ihfB (Integration host factor subunit beta), Proteus mirabilis

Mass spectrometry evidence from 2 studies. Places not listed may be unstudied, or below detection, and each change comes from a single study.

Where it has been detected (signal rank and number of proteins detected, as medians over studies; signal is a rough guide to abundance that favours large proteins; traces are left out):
biofilm (Proteus mirabilis with Escherichia coli)  #120 of 5300 (1 study)
biofilm (Proteus mirabilis with Escherichia coli with Enterococcus faecalis)  #140 of 5700 (1 study)
biofilm (Proteus mirabilis with Enterococcus faecalis)  #150 of 5000 (1 study)
cultured cells  #370 of 1700 (1 study)